## Lif Leukemia inhibitory factor, Mus musculus

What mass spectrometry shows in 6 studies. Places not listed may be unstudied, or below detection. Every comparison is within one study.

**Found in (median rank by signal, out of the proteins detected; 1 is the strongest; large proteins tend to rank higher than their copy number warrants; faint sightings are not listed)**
- Th2 cells; rank 4300 of 7200 (1 study)

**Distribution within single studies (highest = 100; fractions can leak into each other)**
- fractions of 4T1 cells: motile vesicles 100, 2800 g pellet 7, small extracellular vesicles 5, blebbisomes 4, down to large extracellular vesicles 3

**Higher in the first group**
- cultured primary mouse mast cells | IL-4 vs untreated | 9.5× (n=4)
- cultured primary mouse mast cells | IgE and IL-4 vs untreated | 10× (n=4)
- cultured primary mouse mast cells | IL-4 and IL-33 vs untreated | 9.3× (n=4)
- cultured primary mouse mast cells | IgE, IL-4 and IL-33 vs untreated | 9× (n=4)
- pancreas of mice | cerulein-induced acute pancreatitis vs sham | quantified only in AP (n=6)

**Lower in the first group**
- in vitro activated cytotoxic T lymphocytes from mouse, maintained in IL-2 | Usp30 knockout vs wild type, IL-2 maintained | 2.6× (n=4)
- in vitro activated cytotoxic T lymphocytes from mouse, maintained in IL-2 | cycloheximide vs none, during 4.5 h anti-CD3 restimulation, wild type | 5.3× (n=4)
- in vitro activated cytotoxic T lymphocytes from mouse, maintained in IL-2 | cycloheximide vs none, during 4.5 h anti-CD3 restimulation, Usp30 knockout | 4.3× (n=4)

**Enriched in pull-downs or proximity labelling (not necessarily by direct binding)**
- anti-HA pull-downs from immortalized mouse embryonic fibroblasts | LysoTag lysosome IP vs mock IP, VPS35 D620N | quantified only in D620N lysosome IP (n=6)
- anti-HA pull-downs from homozygous VPS35 D620N knock-in mouse embryonic fibroblasts | LysoTag lysosome IP vs mock IP | quantified only in DMSO lysosome IP (n=6)

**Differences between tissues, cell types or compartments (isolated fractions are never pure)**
- extracellular vesicles from mouse 4T1 breast cancer cells | MoVes vs small EVs | 25× higher (n=3)
- extracellular vesicles from mouse 4T1 breast cancer cells | MoVes vs large EVs | 25× higher (n=3)